Title: Prps (Ribose-phosphate diphosphokinase) in Drosophila melanogaster

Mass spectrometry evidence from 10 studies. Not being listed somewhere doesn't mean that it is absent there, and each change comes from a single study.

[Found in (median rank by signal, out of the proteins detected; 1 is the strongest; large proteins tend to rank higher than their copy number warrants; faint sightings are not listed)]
- whole body; #600 of 4300 (2 studies, 590 to 600)
- prepupa; #840 of 6900 (1 study)
- embryo; #470 of 1600 (1 study)
- testis; #900 of 5700 (1 study)
- larva; #900 of 5100 (2 studies, 700 to 1100)
- S2 cells (Drosophila melanogaster with Cricket paralysis virus); #620 of 1400 (1 study)
- S2 cells; #620 of 1400 (1 study)
- flight muscle; #960 of 2200 (1 study)

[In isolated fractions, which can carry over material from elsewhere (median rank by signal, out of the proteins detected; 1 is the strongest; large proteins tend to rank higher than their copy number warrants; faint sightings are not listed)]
- brain, mitochondria; #260 of 2000 (1 study)
- L2-4 cells, cytoplasm; #830 of 3300 (1 study)
- L2-4 cells, soluble nuclear extract; #1000 of 3800 (1 study)